Title: Homo sapiens COG5 Conserved oligomeric Golgi complex subunit 5 (entries 1 to 264 of 528)

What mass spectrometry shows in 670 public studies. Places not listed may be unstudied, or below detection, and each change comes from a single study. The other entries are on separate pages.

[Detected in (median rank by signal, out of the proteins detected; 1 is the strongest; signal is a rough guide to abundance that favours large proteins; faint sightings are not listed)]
* A1847 cells	rank 540 of 4400 (1 study)
* iPSC-derived midbrain progenitor cells	rank 730 of 6700 (1 study)
* MCF7 and T47D cells	rank 950 of 7400 (1 study)
* gingival fibroblasts (Homo sapiens with Human alphaherpesvirus 1)	rank 1000 of 5200 (1 study)
* ABC-1 cells	rank 870 of 3300 (1 study)
* prostate tumor orthograft (Homo sapiens with Mus musculus)	rank 840 of 3000 (1 study)
* SK-MEL-239 cells	rank 1100 of 4700 (1 study)
* prostate cancer organoids	rank 1400 of 7100 (1 study)
* SK-MEL-28 cells	rank 1800 of 11000 (1 study)
* urothelial cells	rank 1500 of 7500 (1 study)
* urothelial cells (Homo sapiens with BK polyomavirus)	rank 1600 of 7500 (1 study)
* MFM223 and MDA-MB-231 cells	rank 1600 of 6900 (1 study)
* A-498 cells	rank 1700 of 7400 (1 study)
* HCCLM3 cells	rank 1500 of 5800 (1 study)
* LS180 cells	rank 2100 of 11000 (1 study)
* HFFF-TERT fibroblasts (Homo sapiens with human cytomegalovirus)	rank 1600 of 5800 (1 study)
* tonsil	rank 1500 of 5000 (1 study)
* fibroblasts (Homo sapiens with human cytomegalovirus)	rank 1700 of 6600 (1 study)
* BJ fibroblasts	rank 1100 of 2500 (1 study)
* 1321N1 cells	rank 2300 of 11000 (1 study)
* mesenchymal stem cells	rank 1800 of 6900 (2 studies, 1200 to 2400)
* WM239A cells	rank 1900 of 7200 (1 study)
* Caco-2 cells	rank 1700 of 6000 (4 studies, 780 to 3400)
* Huh7 cells (Homo sapiens with SARS coronavirus)	rank 1800 of 6500 (1 study)
* HFFF-TERT fibroblasts (Homo sapiens with Human betaherpesvirus 5)	rank 1900 of 7000 (2 studies, 1600 to 2200)
* MRC-5 cells	rank 1700 of 5900 (1 study)
* MRC-5 cells (Homo sapiens with Simian adenovirus Y25 with Severe acute respiratory syndrome coronavirus 2)	rank 1700 of 5900 (1 study)
* testis	rank 1700 of 5700 (1 study)
* lentoid bodies	rank 2100 of 8700 (1 study)
* TIG-3 cells	rank 1900 of 6700 (1 study)
* Purkinje cells	rank 1300 of 3400 (1 study)
* kidney tubular epithelial cells	rank 2200 of 9200 (1 study)
* Hs 578T cells	rank 1700 of 5500 (1 study)
* pancreatic neuroendocrine neoplasm	rank 2000 of 7000 (1 study)
* fibroblasts (Homo sapiens with Murine respirovirus)	rank 2000 of 7300 (1 study)
* A549-hACE2 cells (Homo sapiens with Severe acute respiratory syndrome coronavirus 2)	rank 2000 of 6700 (1 study)
* colon goblet cells	rank 2000 of 6800 (1 study)
* soleus muscle	rank 1800 of 5800 (1 study)
* A549-hACE2 cells	rank 2000 of 6700 (1 study)
* KM12L4a cells	rank 1800 of 5600 (1 study)
* pancreatic stroma	rank 1800 of 5300 (1 study)
* melanoma	rank 2100 of 7400 (2 studies, 1700 to 2600)
* intestinal epithelial cell monolayers	rank 1900 of 5500 (1 study)
* HFFF2 cells (Homo sapiens with Human betaherpesvirus 5)	rank 2100 of 6800 (1 study)
* PSN1 cells	rank 2400 of 8900 (1 study)
* colon	rank 1700 of 4400 (4 studies, 1100 to 3000)
* sperm	rank 1700 of 4500 (6 studies, 370 to 3000)
* osteoblasts	rank 2100 of 7100 (1 study)
* mammary epithelial and breast cancer cell lines	rank 1700 of 4300 (1 study)
* LX-2 cells	rank 2200 of 7300 (2 studies, 1700 to 2700)
* NCI-H660 cells	rank 2500 of 9500 (1 study)
* HaCaT cells (Homo sapiens with Human alphaherpesvirus 1)	rank 2000 of 5800 (1 study)
* glioma stem cells	rank 2400 of 8500 (2 studies, 580 to 4200)
* patient-derived tumoroids	rank 2100 of 6600 (1 study)
* pleura	rank 2000 of 5500 (1 study)
* D283 Med cells	rank 2600 of 9600 (1 study)
* perirhinal cortex	rank 1900 of 4900 (1 study)
* Merkel cell carcinoma xenograft tumor (Homo sapiens with Mus musculus)	rank 2800 of 11000 (1 study)
* bone marrow mesenchymal stem cells	rank 2000 of 5500 (2 studies, 1500 to 2400)
* Ishikawa cells	rank 2200 of 6800 (1 study)
* renal proximal tubular epithelial cells	rank 2300 of 7500 (1 study)
* MCF-7 cells	rank 2200 of 6400 (20 studies, middle half 1800 to 2700)
* exocrine pancreas parenchyma	rank 2100 of 5900 (1 study)
* Ewing sarcoma xenograft tumors (Homo sapiens with Mus musculus)	rank 2000 of 5600 (1 study)
* skin	rank 1900 of 5000 (2 studies, 640 to 3200)
* liver sinusoidal endothelial cells	rank 2300 of 6800 (1 study)
* H1299 cells	rank 2300 of 7300 (3 studies, 1700 to 3900)
* glioblastoma cells	rank 2400 of 7200 (3 studies, 1500 to 3000)
* primary hepatocytes	rank 2100 of 5400 (2 studies, 1900 to 2200)
* renal proximal tubular epithelial cells (Homo sapiens with BK polyomavirus)	rank 2400 of 7500 (1 study)
* tumor	rank 2200 of 6200 (1 study)
* dermal microvascular endothelial cells	rank 2300 of 6700 (2 studies, 2200 to 2400)
* sensorimotor cortex	rank 1600 of 3200 (1 study)
* SQ20B cells	rank 1600 of 3200 (1 study)
* RC-K8 cells	rank 2500 of 7800 (1 study)
* cardiac organoids	rank 2300 of 6600 (1 study)
* brain	rank 2300 of 6300 (1 study)
* Ramos cells	rank 2300 of 6600 (3 studies, 2200 to 2400)
* SW1463 cells	rank 2700 of 8600 (1 study)
* low-grade serous ovarian cancer cells	rank 1700 of 3400 (1 study)
* Mast97 cells	rank 2700 of 8700 (1 study)
* pancreatic tumor	rank 2600 of 8200 (2 studies, 2500 to 2700)
* NCI-H1568 cells	rank 2500 of 7200 (1 study)
* MDA-MB-468 cells	rank 2400 of 6700 (3 studies, 2400 to 3400)
* MNT-1 cells	rank 2200 of 5800 (2 studies, 1800 to 2600)
* enteroids	rank 2300 of 6300 (1 study)
* colorectal adenoma	rank 2100 of 5200 (2 studies, 1900 to 2300)
* KCNR cells	rank 2800 of 8700 (1 study)
* GSC456 glioblastoma stem cells	rank 2500 of 7000 (1 study)
* GP2d cells	rank 2300 of 6200 (1 study)
* OE33 cells	rank 2000 of 4600 (2 studies, 1900 to 2100)
* A549 cells (Homo sapiens with Simian adenovirus Y25 with Severe acute respiratory syndrome coronavirus 2)	rank 2400 of 6400 (1 study)
* LS1034 cells	rank 2600 of 7900 (1 study)
* iPSC-derived astrocytes (Homo sapiens with JC polyomavirus)	rank 2600 of 7600 (1 study)
* LNCaP cells	rank 2300 of 6100 (6 studies, 1600 to 3000)
* iPSC-derived endothelial cells	rank 2500 of 6700 (1 study)
* DLD-1 cells	rank 2400 of 6600 (5 studies, 1900 to 3800)
* MEL202 R625G-DEG cells	rank 2700 of 7900 (1 study)
* TT cells	rank 2700 of 8100 (1 study)
* Huh7 cells (Homo sapiens with MERS coronavirus)	rank 2500 of 6900 (1 study)
* fibroblasts (Homo sapiens with Human betaherpesvirus 5)	rank 2500 of 6900 (1 study)
* TEX cells	rank 2500 of 6800 (1 study)
* cholangiocytes	rank 2600 of 7500 (1 study)
* hTERT RPE-1 cells	rank 2700 of 7800 (2 studies, 2100 to 3300)
* middle temporal gyrus	rank 1700 of 3200 (1 study)
* valve interstitial cells	rank 2700 of 7600 (1 study)
* NALM-6 cells	rank 2800 of 8100 (1 study)
* choroid plexus organoids	rank 2400 of 6300 (1 study)
* placenta barrier model	rank 2600 of 7000 (1 study)
* LM2 cells	rank 2600 of 7400 (1 study)
* iPSC-derived neuronal cells	rank 2700 of 7600 (1 study)
* pancreatic islets	rank 2100 of 4700 (3 studies, 1700 to 2500)
* GAMG cells	rank 2600 of 7000 (2 studies, 2000 to 3100)
* BJ-5ta cells	rank 2500 of 6400 (1 study)
* THP-1 macrophages (Homo sapiens with Vaccinia virus)	rank 2600 of 7200 (1 study)
* HFFF2 cells	rank 2500 of 6700 (1 study)
* U-87 MG cells	rank 2800 of 7900 (2 studies, 2400 to 3200)
* bone marrow plasma cells	rank 2200 of 4900 (2 studies, 1800 to 2500)
* bronchial epithelial cells	rank 2300 of 5500 (1 study)
* dermal fibroblasts	rank 2400 of 6100 (4 studies, 2300 to 3400)
* diffuse intrinsic pontine glioma cells	rank 2000 of 4100 (1 study)
* JJN-3 cells	rank 2900 of 8400 (1 study)
* colon organoids	rank 2300 of 5400 (2 studies, 1700 to 3000)
* A673 cells	rank 2500 of 6300 (1 study)
* bronchial epithelial cells (Homo sapiens with Severe acute respiratory syndrome-related coronavirus)	rank 2300 of 5400 (1 study)
* colorectal cancer organoids	rank 2500 of 6300 (2 studies, 1900 to 3200)
* NCI-H23 cells	rank 2500 of 6100 (2 studies, 2000 to 3000)
* HFFF-TERT fibroblasts (Homo sapiens with Vaccinia virus)	rank 2700 of 6900 (2 studies, 2400 to 3000)
* breast tumor	rank 2400 of 5800 (2 studies, 1600 to 3300)
* OCI-Ly1 cells	rank 2800 of 7900 (1 study)
* SNU-387 cells	rank 2500 of 6300 (2 studies, 2200 to 2900)
* SGBS preadipocytes	rank 1600 of 2600 (1 study)
* esophagus	rank 2500 of 5900 (2 studies, 2300 to 2700)
* HFFF-TERT fibroblasts	rank 2700 of 6900 (2 studies, 2400 to 2900)
* MAST109 cells	rank 3000 of 8700 (1 study)
* jejunal enterocytes	rank 2500 of 6200 (1 study)
* pancreas	rank 2500 of 6200 (3 studies, 1800 to 3200)
* hepatic stellate cells	rank 2600 of 6400 (1 study)
* bronchial epithelial cells (Homo sapiens with Severe acute respiratory syndrome coronavirus 2)	rank 2400 of 5400 (1 study)
* HaCaT cells	rank 3000 of 8400 (3 studies, 2000 to 3200)
* HepG2 cells	rank 2700 of 7000 (16 studies, middle half 2200 to 3000)
* OKF6/TERT1 cells	rank 2100 of 4100 (1 study)
* synovial membrane	rank 2700 of 7000 (1 study)
* KM12SM cells	rank 2700 of 6700 (1 study)
* KM12 cells	rank 2400 of 5500 (2 studies, 1700 to 3100)
* fibroblasts	rank 2700 of 6800 (5 studies, 2100 to 4600)
* SNU-C5 cells (Homo sapiens with Escherichia coli)	rank 3100 of 9100 (1 study)
* cultured cancer cells	rank 3000 of 8300 (1 study)
* transplanted colon organoids	rank 2300 of 4700 (1 study)
* Panc 10.05 cells	rank 2400 of 5500 (1 study)
* umbilical vein endothelial cells	rank 2500 of 5900 (3 studies, 1100 to 3900)
* ovarian tumor	rank 2800 of 7300 (3 studies, 2400 to 3100)
* H1792 cells	rank 1800 of 2900 (1 study)
* iPSC-derived retinal pigment epithelium	rank 2900 of 7600 (1 study)
* HL-60 cells	rank 2500 of 5700 (3 studies, 2200 to 2600)
* EBC-1 cells	rank 2800 of 7100 (1 study)
* foreskin fibroblasts	rank 2800 of 7200 (1 study)
* BT-474 cells	rank 2600 of 5800 (4 studies, 1800 to 3000)
* OCI-AML2 cells	rank 2500 of 5200 (2 studies, 1900 to 3000)
* midbrain organoids	rank 2700 of 6300 (1 study)
* giant cell tumor of bone cells	rank 2900 of 7000 (1 study)
* H460 cells	rank 2800 of 6500 (1 study)
* colon mucosa	rank 2300 of 4600 (2 studies, 2200 to 2400)
* BxPC-3 cells	rank 2000 of 3400 (2 studies)
* HEK293T cells (Homo sapiens with Severe acute respiratory syndrome coronavirus 2)	rank 2500 of 5200 (1 study)
* SaOS-2 cells	rank 2900 of 7000 (1 study)
* CA1 region of hippocampus	rank 2500 of 5300 (1 study)
* ovarian clear cell carcinoma cells	rank 2700 of 6100 (1 study)
* SU.86.86 cells	rank 3100 of 7900 (1 study)
* differentiated neural progenitor cells	rank 2700 of 5900 (1 study)
* HFF-1 cells	rank 2600 of 5400 (3 studies, 2400 to 3200)
* lung	rank 3000 of 7300 (4 studies, 1900 to 3800)
* H441 cells	rank 3100 of 7700 (2 studies, 2800 to 3300)
* granulosa cells	rank 2500 of 5200 (2 studies, 2500 to 2600)
* HEK293 Flp-In cells	rank 3200 of 8400 (1 study)
* SKOV3-IP1 cells	rank 2800 of 6300 (1 study)
* platelets	rank 2100 of 3600 (2 studies, 1700 to 2500)
* Huh7 cells (Homo sapiens with Severe acute respiratory syndrome coronavirus 2)	rank 3100 of 7600 (1 study)
* heart left ventricle	rank 2900 of 6800 (2 studies, 2800 to 3000)
* kidney	rank 2600 of 5400 (2 studies)
* T47D cells	rank 2700 of 5700 (4 studies, 2500 to 2800)
* cerebral organoids	rank 3100 of 7500 (3 studies, 2900 to 3200)
* SW1990 cells	rank 3000 of 7000 (1 study)
* HMy2.C1R cells	rank 3100 of 7700 (1 study)
* A549 cells	rank 2900 of 6900 (21 studies, middle half 2300 to 3200)
* cartilage chondrocytes	rank 2000 of 3100 (1 study)
* OV81.2 cells	rank 3000 of 7200 (1 study)
* Calu-3 cells	rank 3100 of 7400 (2 studies, 2500 to 3600)
* articular chondrocytes	rank 3000 of 7200 (1 study)
* A549 cells (Homo sapiens with Influenza A virus)	rank 3000 of 7100 (4 studies, 2800 to 4000)
* liver spheroids	rank 2700 of 5900 (1 study)
* HCT116 cells	rank 2900 of 6700 (18 studies, middle half 2600 to 3400)
* T24 cells	rank 3100 of 7700 (2 studies, 3000 to 3200)
* iPSC-derived astrocytes	rank 2900 of 6900 (3 studies, 2800 to 3800)
* HT-29 cells	rank 3200 of 8300 (4 studies, 2500 to 3700)
* U1 cells (Homo sapiens with Human immunodeficiency virus 1)	rank 2900 of 6400 (1 study)
* K562 cells	rank 3000 of 6900 (16 studies, middle half 2400 to 3600)
* SNU-C5 cells	rank 3200 of 8000 (1 study)
* trophectoderm-like cells	rank 3300 of 8600 (1 study)
* Ewing sarcoma cells	rank 3100 of 7300 (1 study)
* T-ALL cells	rank 3100 of 7500 (1 study)
* HFF-1 cells (Homo sapiens with Human betaherpesvirus 5)	rank 2600 of 5100 (1 study)
* Jurkat cells	rank 2900 of 6500 (13 studies, middle half 2400 to 3400)
* Calu-3 cells (Homo sapiens with Severe acute respiratory syndrome coronavirus 2)	rank 3100 of 7400 (3 studies, 2500 to 3400)
* ovarian carcinoma	rank 2400 of 4400 (1 study)
* pericytes	rank 2900 of 6500 (1 study)
* neural stem cells	rank 3300 of 8400 (2 studies, 3000 to 3600)
* induced neurons	rank 3100 of 7600 (3 studies, 2300 to 3700)
* COR-L24 cells	rank 3300 of 8500 (1 study)
* RKO cells	rank 2900 of 6500 (6 studies, 2400 to 3300)
* vertebra bone marrow	rank 2700 of 5400 (1 study)
* kidney tubulointerstitium	rank 3000 of 6800 (1 study)
* LM3 cells	rank 2600 of 5300 (1 study)
* osteosarcoma cells	rank 3100 of 7100 (1 study)
* KYSE-270 cells	rank 3300 of 8300 (1 study)
* exocrine pancreas	rank 2800 of 5800 (2 studies, 2500 to 3100)
* BT-549 cells	rank 3100 of 7000 (3 studies, 2900 to 3600)
* NCI-H1975 cells	rank 3300 of 7900 (1 study)
* UPMM2 cells	rank 2000 of 3000 (1 study)
* endothelial colony forming cells	rank 3300 of 8300 (1 study)
* A431 cells	rank 3300 of 8000 (2 studies, 2700 to 3800)
* UT-7 cells	rank 2800 of 5900 (1 study)
* MM.1S cells	rank 2900 of 6400 (6 studies, 2200 to 4400)
* SCaBER cells	rank 2700 of 5400 (1 study)
* MCF10A cells	rank 3100 of 7200 (5 studies, 1500 to 3500)
* mesangial cells	rank 3000 of 6800 (1 study)
* Huh7 cells	rank 3200 of 7500 (8 studies, middle half 2500 to 3600)
* Flp-In 293 cells	rank 3200 of 7700 (1 study)
* AML cells	rank 2900 of 6200 (2 studies, 1600 to 4200)
* NCI-H2030 cells	rank 2900 of 6200 (1 study)
* iPSC-derived myoblasts	rank 2800 of 5700 (1 study)
* A549 cells (Homo sapiens with Influenza B virus)	rank 2700 of 5300 (1 study)
* SUM159PT cells	rank 2900 of 6000 (4 studies, 2200 to 3300)
* HT-1080 cells	rank 3400 of 8200 (3 studies, 2100 to 3700)
* monocyte-derived macrophages	rank 2800 of 5700 (4 studies, 1200 to 3400)
* KM12C cells	rank 3100 of 6800 (1 study)
* ARPE-19 cells	rank 3400 of 8300 (1 study)
* SK-MEL-147 cells	rank 3300 of 8000 (1 study)
* iPSC-derived cardioids	rank 2500 of 4600 (1 study)
* AsPC-1 cells	rank 3100 of 6700 (1 study)
* OECM-1 cells	rank 3100 of 6700 (1 study)
* Flp-In T-REx 293 cells	rank 3400 of 8300 (1 study)
* skin fibroblasts	rank 2500 of 4400 (5 studies, 1700 to 4200)
* lymphoma cell lines	rank 3600 of 9100 (1 study)
* keratinocytes	rank 2400 of 4200 (3 studies, 1200 to 3200)
* honeycomb cyst airway	rank 2200 of 3500 (1 study)
* pancreatic cancer cells	rank 3200 of 7000 (2 studies, 2800 to 3600)
* MOLM-13 cells	rank 3300 of 7600 (2 studies, 2900 to 3700)
* CD4+ T cells	rank 3300 of 7700 (2 studies, 2800 to 3900)
* PLB-985 cells	rank 2900 of 5900 (1 study)
* gastric cancer cell lines	rank 3300 of 7500 (1 study)
* BLM cells	rank 3300 of 7700 (1 study)
* organotypic epidermis	rank 3100 of 6700 (1 study)
* MV4-11 cells	rank 3200 of 7000 (4 studies, 3100 to 4200)
* neutrophils	rank 2700 of 5000 (1 study)
* intestinal organoid monolayers (Homo sapiens with microbial community)	rank 3100 of 6300 (1 study)
* MD55A3 cells	rank 3400 of 7700 (1 study)
* PL-21 cells	rank 2900 of 5700 (1 study)
* MOLT-4 cells	rank 3000 of 6100 (1 study)
* ML-2 cells	rank 2900 of 5800 (1 study)
* bone marrow mesenchymal stromal cells	rank 3000 of 5800 (1 study)
* K029A cells	rank 3200 of 6600 (1 study)
* CHME3 cells	rank 2400 of 3800 (1 study)
* EGI-1 cells	rank 3000 of 5800 (1 study)